== Voltage-dependent P/Q-type calcium channel subunit alpha-1A (Cacna1a) in Mus musculus ==

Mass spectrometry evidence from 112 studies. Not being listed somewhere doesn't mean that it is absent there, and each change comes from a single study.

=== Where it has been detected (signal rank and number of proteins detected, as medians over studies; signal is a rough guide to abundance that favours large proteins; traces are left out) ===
cortical GFP-negative cells  no. 330 of 3900 (2 studies, 160 to 500)
thalamus  no. 1300 of 8800 (1 study)
cerebellum  no. 1500 of 5500 (9 studies, middle half 1300 to 1900)
prefrontal cortex  no. 1700 of 5600 (4 studies, 1400 to 2900)
brain  no. 1800 of 5800 (28 studies, middle half 1200 to 2400)
Purkinje cells  no. 1300 of 2600 (1 study)
frontal cortex  no. 1800 of 5400 (2 studies, 630 to 3100)
cerebral cortex  no. 1900 of 5600 (10 studies, middle half 1300 to 2300)
hippocampus  no. 2000 of 4800 (28 studies, middle half 1700 to 2500)
medial prefrontal cortex  no. 1600 of 2400 (1 study)
primary neurons  no. 3100 of 9200 (1 study)
olfactory bulb  no. 2500 of 5200 (2 studies, 1300 to 3700)
striatum  no. 2800 of 6100 (6 studies, 1100 to 3500)
hypothalamus  no. 3000 of 6700 (4 studies, 2600 to 3800)
induced regulatory T cells  no. 2300 of 3800 (1 study)
kidney  no. 3600 of 8200 (2 studies, 3000 to 4300)
retina  no. 3300 of 5900 (2 studies, 2100 to 4400)
dentate gyrus  no. 3200 of 4700 (1 study)
embryonic fibroblasts  no. 4200 of 6900 (5 studies, 2000 to 4800)
hippocampal neurons  no. 4700 of 8000 (1 study)
forebrain  no. 5100 of 7600 (1 study)

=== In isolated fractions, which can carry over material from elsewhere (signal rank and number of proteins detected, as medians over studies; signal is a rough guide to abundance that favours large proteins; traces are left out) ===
brain, membranes  no. 260 of 4300 (2 studies, 220 to 300)
cerebral cortex, synaptoneurosomes  no. 490 of 8600 (1 study)
forebrain, integral membranes  no. 320 of 1900 (1 study)
brain, synaptoneurosomes  no. 870 of 4300 (1 study)
hippocampus, synaptosomes  no. 1200 of 5000 (3 studies, 820 to 1700)
cerebral cortex, synaptosomes  no. 1400 of 6400 (2 studies, 780 to 2000)

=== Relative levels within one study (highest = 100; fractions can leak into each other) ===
brain 100, kidney 26, liver 25
cerebellum 100, hippocampus 49, cerebral cortex 45
brain 100, liver 25, kidney 18
dorsal spinal cord 100, dorsal root ganglion 1
cerebellum 100, frontal cortex 42, hippocampus 39, striatum 30, down to olfactory bulb 27

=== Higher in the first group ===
4 weeks vs 1 week of age, in brain of C57BL/6J mice: 3.5× (n=9)

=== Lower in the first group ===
hepatocyte Tsc1 knockout with RagA GTP vs wild type, in livers of adult female mice after 24 h fasting: 1.3× (n=4)
Mfn2 knockout vs control, at 8 weeks, in YFP-high sorted Purkinje neurons of mice: 3× (n=3)

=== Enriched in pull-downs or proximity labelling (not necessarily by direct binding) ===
anti-RBM5 rabbit antibody pull-down vs no-antibody control, wild type, in brain tissue of wild-type and R6/2 Huntington's disease model mice, co-immunoprecipitation: 9.7× (n=4)
anti-RBM5 mouse antibody pull-down vs no-antibody control, R6/2 model, in brain tissue of wild-type and R6/2 Huntington's disease model mice, co-immunoprecipitation: 4.6× (n=4)
APEX2 labeling vs APEX2-negative control, in streptavidin pull-downs from striatum of adult mice with APEX2 expressed in dopaminergic neurons: quantified only in Str APEX2 (n=4)

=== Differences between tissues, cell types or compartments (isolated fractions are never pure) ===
cerebellum vs frontal cortex, in Mus musculus: 2.3× higher (n=8)
GFP-positive interneurons vs GFP-negative cells, both from sham mice, in Mus musculus: 2.4× lower (n=6)
GFP-positive interneurons vs GFP-negative cells, both sham, in Mus musculus: 1.6× lower (n=6)
dorsal spinal cord vs dorsal root ganglia, in Mus musculus: 68× higher (n=6)
kidney vs brain, in Mus musculus: 3.8× lower (n=2)
kidney vs brain, in Mus musculus: 5.6× lower (n=2)
liver vs brain, in Mus musculus: 4× lower (n=2)
liver vs brain, in Mus musculus: 4.1× lower (n=2)

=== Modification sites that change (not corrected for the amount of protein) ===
S2200+S2202 phosphorylation (P97445): TrkC D240A;D242A knock-in vs wild type, in cortex of 4-6 week-old mice: 1.7× lower (n=4)
S2202 phosphorylation (P97445): TrkC D240A;D242A knock-in vs wild type, in cortex of 4-6 week-old mice: 1.9× lower (n=4)
S2303 phosphorylation (P97445): 32 °C vs 37 °C, both in 350 mOsm/l medium, in quiescent primary lung fibroblasts from mice, grown to confluence in culture: 1.7× higher (n=2)
S2318 phosphorylation (P97445): 32 °C vs 37 °C, both in 350 mOsm/l medium, in quiescent primary lung fibroblasts from mice, grown to confluence in culture: 1.7× higher (n=2)